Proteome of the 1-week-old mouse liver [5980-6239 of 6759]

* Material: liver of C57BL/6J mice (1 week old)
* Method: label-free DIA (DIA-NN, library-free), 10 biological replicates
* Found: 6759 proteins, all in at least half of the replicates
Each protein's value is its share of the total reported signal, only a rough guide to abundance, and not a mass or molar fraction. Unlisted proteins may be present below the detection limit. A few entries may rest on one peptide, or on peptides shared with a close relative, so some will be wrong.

Speg: 3.6 ppm, found in 5 of 10; Ifit2: 3.6 ppm, found in 8 of 10; Wdfy2: 3.5 ppm, found in 7 of 10; Txnrd3: 3.5 ppm, found in 9 of 10; Osbpl2: 3.5 ppm, found in 5 of 10; Hfe: 3.5 ppm, found in 9 of 10; Brd2: 3.5 ppm, found in 9 of 10; Sema4g: 3.5 ppm; Rex1bd: 3.5 ppm; Irs1: 3.5 ppm; B1ARW8 (Uncharacterized protein C1orf122 homolog): 3.5 ppm, found in 7 of 10; Tpcn1: 3.5 ppm, found in 9 of 10; Ints14: 3.5 ppm; Atg12: 3.5 ppm, found in 8 of 10; Rreb1: 3.5 ppm, found in 5 of 10; Pdrg1: 3.5 ppm, found in 8 of 10; Terf2: 3.5 ppm; Ccdc102a: 3.5 ppm, found in 6 of 10; Bnip3l: 3.5 ppm, found in 7 of 10; Lrrc25: 3.5 ppm; Map3k4: 3.5 ppm, found in 8 of 10; Rprd1a: 3.5 ppm, found in 5 of 10; Utp4: 3.5 ppm, found in 5 of 10; Steep1: 3.5 ppm; Prxl2c: 3.5 ppm, found in 8 of 10; Chuk: 3.4 ppm; Card19: 3.4 ppm, found in 6 of 10.
Arid1b: 3.4 ppm, found in 7 of 10; Arhgap9: 3.4 ppm, found in 7 of 10; Heatr5a: 3.4 ppm; Map1b: 3.4 ppm; App: 3.4 ppm, found in 6 of 10; Zer1: 3.4 ppm, found in 7 of 10; Sulf1: 3.4 ppm, found in 6 of 10; Dennd4a: 3.4 ppm, found in 8 of 10; Mpp7: 3.4 ppm; Chlsn: 3.4 ppm, found in 6 of 10; Zdhhc20: 3.4 ppm; Wfs1: 3.4 ppm, found in 5 of 10; Tgfb1: 3.4 ppm, found in 6 of 10; Grtp1: 3.4 ppm, found in 9 of 10; Uhrf1bp1: 3.4 ppm, found in 6 of 10; Smyd2: 3.4 ppm; Dop1b: 3.4 ppm, found in 7 of 10; Zswim8: 3.4 ppm, found in 7 of 10; Klhdc4: 3.4 ppm; Atrn: 3.4 ppm; Irak4: 3.4 ppm; Kiaa0513: 3.4 ppm, found in 8 of 10; Vps33b: 3.4 ppm, found in 5 of 10; Utp15: 3.3 ppm, found in 7 of 10; Ghdc: 3.3 ppm, found in 9 of 10; Chpf2: 3.3 ppm, found in 8 of 10; Dok3: 3.3 ppm, found in 9 of 10.
Igkv2-137: 3.3 ppm, found in 6 of 10; Brd9: 3.3 ppm, found in 7 of 10; Kdm4a: 3.3 ppm, found in 6 of 10; Anln: 3.3 ppm, found in 8 of 10; Ndel1: 3.3 ppm, found in 8 of 10; Cxxc1: 3.3 ppm; Stk39: 3.3 ppm, found in 5 of 10; Slc15a4: 3.3 ppm; Arid3a: 3.3 ppm, found in 7 of 10; Gck: 3.3 ppm, found in 9 of 10; Ddo: 3.3 ppm; Vps37c: 3.3 ppm, found in 9 of 10; Arid2: 3.3 ppm; Derpc: 3.3 ppm, found in 6 of 10; Qsox2: 3.3 ppm, found in 8 of 10; Iap: 3.3 ppm, found in 5 of 10; Ndufaf6: 3.3 ppm, found in 9 of 10; Tmem209: 3.3 ppm; Aqp4: 3.3 ppm, found in 9 of 10; Mfsd1: 3.3 ppm, found in 6 of 10; Or6n2: 3.3 ppm, found in 5 of 10; Prpf18: 3.3 ppm, found in 7 of 10; Tmem30b: 3.3 ppm; Rbm38: 3.3 ppm, found in 7 of 10; Ag2: 3.3 ppm, found in 5 of 10; Apobec3: 3.3 ppm, found in 6 of 10; Leng8: 3.2 ppm.
Inpp4a: 3.2 ppm; Gtf2h2: 3.2 ppm, found in 9 of 10; Plekha2: 3.2 ppm, found in 8 of 10; Wwc1: 3.2 ppm, found in 8 of 10; Rtp3: 3.2 ppm, found in 7 of 10; Ltv1: 3.2 ppm, found in 7 of 10; Lrrc8d: 3.2 ppm, found in 8 of 10; Trpc4: 3.2 ppm, found in 5 of 10; 2310061I04Rik: 3.2 ppm, found in 9 of 10; Cic: 3.2 ppm, found in 6 of 10; Gdpgp1: 3.2 ppm, found in 6 of 10; Pygo2: 3.2 ppm, found in 9 of 10; Prmt3: 3.2 ppm, found in 5 of 10; Mea1: 3.2 ppm, found in 6 of 10; Cyp4f3: 3.2 ppm, found in 9 of 10; Bag4: 3.2 ppm, found in 6 of 10; Sec61a2: 3.2 ppm, found in 8 of 10; Gpat4: 3.2 ppm; Utp14a: 3.2 ppm; Arb2a: 3.2 ppm, found in 8 of 10; Coro2b: 3.2 ppm, found in 7 of 10; Mto1: 3.2 ppm, found in 9 of 10; Trpv2: 3.2 ppm, found in 7 of 10; Itgb1bp1: 3.2 ppm, found in 8 of 10; Cgref1: 3.2 ppm, found in 7 of 10; Dimt1: 3.2 ppm, found in 6 of 10; Ctu1: 3.1 ppm, found in 9 of 10.
Bcl10: 3.1 ppm, found in 6 of 10; Ift27: 3.1 ppm, found in 8 of 10; Rgp1: 3.1 ppm; Bfar: 3.1 ppm, found in 7 of 10; Sipa1l1: 3.1 ppm, found in 8 of 10; Sfr1: 3.1 ppm, found in 9 of 10; Evi2b: 3.1 ppm, found in 8 of 10; Mepce: 3.1 ppm; Exoc3l2: 3.1 ppm, found in 7 of 10; Pom121: 3.1 ppm; Fbxw11: 3.1 ppm, found in 7 of 10; TCAIM: 3.1 ppm; Mmrn1: 3.1 ppm, found in 8 of 10; Hyal2: 3.1 ppm, found in 5 of 10; Fam185a: 3.1 ppm, found in 9 of 10; Col5a2: 3.1 ppm, found in 8 of 10; Nol6: 3.1 ppm, found in 8 of 10; Camsap3: 3.1 ppm, found in 7 of 10; Zcchc3: 3.1 ppm; Senp7: 3.1 ppm, found in 9 of 10; Nostrin: 3.1 ppm, found in 7 of 10; Ush2A: 3.1 ppm, found in 5 of 10; Tgs1: 3.1 ppm, found in 5 of 10; Mapk8: 3.1 ppm, found in 8 of 10; Angel2: 3.1 ppm, found in 7 of 10; Nsd3: 3.1 ppm, found in 8 of 10; Shroom1: 3.1 ppm.
Ngfr: 3 ppm, found in 8 of 10; Pole3: 3 ppm, found in 5 of 10; Nxn: 3 ppm, found in 7 of 10; Mogat2: 3 ppm, found in 5 of 10; Tmcc1: 3 ppm, found in 9 of 10; Mmtag2: 3 ppm, found in 9 of 10; Gins3: 3 ppm; Sgk3: 3 ppm, found in 9 of 10; Elovl1: 3 ppm, found in 6 of 10; Cdkn2aipnl: 3 ppm, found in 6 of 10; Klhl9: 3 ppm, found in 7 of 10; Mblac2: 3 ppm, found in 7 of 10; Slc25a40: 3 ppm, found in 7 of 10; Slc25a51: 3 ppm, found in 6 of 10; Cd180: 3 ppm; Ctdnep1: 3 ppm, found in 5 of 10; Med12: 3 ppm, found in 7 of 10; Tbc1d1: 3 ppm, found in 9 of 10; Bud23: 3 ppm; Nos3: 3 ppm; Bptf: 3 ppm, found in 8 of 10; Neo1: 3 ppm, found in 7 of 10; Gjb2: 3 ppm, found in 9 of 10; Rell1: 2.9 ppm, found in 7 of 10; Ctdspl2: 2.9 ppm, found in 7 of 10; Arhgef15: 2.9 ppm, found in 7 of 10; Arnt: 2.9 ppm, found in 7 of 10.
Trip10: 2.9 ppm, found in 5 of 10; Tmub1: 2.9 ppm, found in 7 of 10; Riox2: 2.9 ppm, found in 6 of 10; Atp11b: 2.9 ppm, found in 8 of 10; Fgfr1op2: 2.9 ppm, found in 5 of 10; Mpdz: 2.9 ppm; Pnkd: 2.9 ppm, found in 6 of 10; Topbp1: 2.9 ppm, found in 5 of 10; Epb42: 2.9 ppm, found in 7 of 10; Kat8: 2.9 ppm, found in 7 of 10; Dap: 2.9 ppm, found in 6 of 10; Smpd1: 2.9 ppm, found in 6 of 10; Yipf6: 2.9 ppm, found in 6 of 10; Med23: 2.9 ppm, found in 7 of 10; Wwp1: 2.9 ppm, found in 6 of 10; Gm10033: 2.9 ppm, found in 9 of 10; Dxo: 2.9 ppm, found in 7 of 10; Znf787: 2.9 ppm; Lrrc41: 2.9 ppm, found in 9 of 10; Dcaf13: 2.9 ppm, found in 6 of 10; Igfals: 2.9 ppm; Sult2a5: 2.9 ppm, found in 5 of 10; Hsd3b5: 2.8 ppm, found in 7 of 10; Stim2: 2.8 ppm, found in 8 of 10; Them6: 2.8 ppm, found in 7 of 10; Snx21: 2.8 ppm, found in 7 of 10; Trappc6a: 2.8 ppm, found in 8 of 10.
Sdhaf1: 2.8 ppm, found in 5 of 10; Bnip3: 2.8 ppm, found in 8 of 10; Frem2: 2.8 ppm, found in 5 of 10; Scaf1: 2.8 ppm, found in 7 of 10; Wdr75: 2.8 ppm, found in 7 of 10; Marf1: 2.8 ppm, found in 7 of 10; Kbtbd2: 2.8 ppm; Nsmaf: 2.8 ppm, found in 9 of 10; Rchy1: 2.8 ppm, found in 9 of 10; Ncapd3: 2.8 ppm, found in 8 of 10; Srr: 2.8 ppm, found in 9 of 10; Gxylt1: 2.8 ppm, found in 8 of 10; Dolk: 2.8 ppm, found in 6 of 10; Pik3cd: 2.7 ppm, found in 6 of 10; Gins4: 2.7 ppm, found in 8 of 10; Taf5: 2.7 ppm, found in 8 of 10; Itpkb: 2.7 ppm, found in 6 of 10; Spn: 2.7 ppm, found in 9 of 10; Slco1a4: 2.7 ppm, found in 6 of 10; Cebpz: 2.7 ppm, found in 7 of 10; Ints8: 2.7 ppm, found in 5 of 10; Cpeb2: 2.7 ppm, found in 7 of 10; Tm6sf2: 2.7 ppm, found in 9 of 10; Klhl22: 2.7 ppm, found in 7 of 10; Hmga2: 2.7 ppm; Hdgfl3: 2.7 ppm, found in 6 of 10; Eps8: 2.7 ppm, found in 7 of 10.
Zfp82: 2.7 ppm, found in 6 of 10; Rab29: 2.7 ppm, found in 5 of 10; Aldh1l2: 2.7 ppm, found in 5 of 10; Igfbp3: 2.7 ppm, found in 8 of 10; Aatf: 2.7 ppm, found in 8 of 10; Gtf2h5: 2.7 ppm, found in 5 of 10; Aplp2: 2.7 ppm, found in 6 of 10; Cblb: 2.7 ppm, found in 5 of 10; Pop5: 2.7 ppm, found in 8 of 10; Plod2: 2.7 ppm, found in 5 of 10; Mtfr1: 2.7 ppm, found in 6 of 10; Dlk1: 2.7 ppm, found in 8 of 10; Q9CWU4 (UPF0690 protein C1orf52 homolog): 2.7 ppm, found in 8 of 10; Ppp6r2: 2.7 ppm, found in 6 of 10; Slc2a3: 2.7 ppm, found in 6 of 10; Irag2: 2.7 ppm, found in 7 of 10; Ubxn2a: 2.7 ppm, found in 6 of 10; Ube3b: 2.7 ppm, found in 6 of 10; Ralgps2: 2.7 ppm; Dock11: 2.7 ppm, found in 5 of 10; Ccdc134: 2.7 ppm, found in 7 of 10; Ptpn3: 2.6 ppm, found in 7 of 10; Trub1: 2.6 ppm, found in 8 of 10; Tmem192: 2.6 ppm, found in 8 of 10; Med10: 2.6 ppm, found in 6 of 10; Fcn1: 2.6 ppm, found in 6 of 10; Setdb1: 2.6 ppm, found in 9 of 10.
Mapda: 2.6 ppm, found in 9 of 10; Dhx8: 2.6 ppm; Rps6ka4: 2.6 ppm, found in 5 of 10; Rcl1: 2.6 ppm, found in 5 of 10; Nusap1: 2.6 ppm, found in 6 of 10; Isg20: 2.6 ppm, found in 9 of 10; Slc25a36: 2.6 ppm, found in 5 of 10; Trappc10: 2.6 ppm, found in 6 of 10; Rpap1: 2.6 ppm, found in 8 of 10; Mlh1: 2.6 ppm, found in 7 of 10; Zfp512b: 2.6 ppm, found in 7 of 10; Rbm19: 2.6 ppm, found in 9 of 10; Cops7b: 2.6 ppm, found in 6 of 10; Fam76a: 2.6 ppm, found in 9 of 10; Snx14: 2.6 ppm, found in 8 of 10; Kif2c: 2.6 ppm, found in 9 of 10; Hddc2: 2.6 ppm, found in 5 of 10.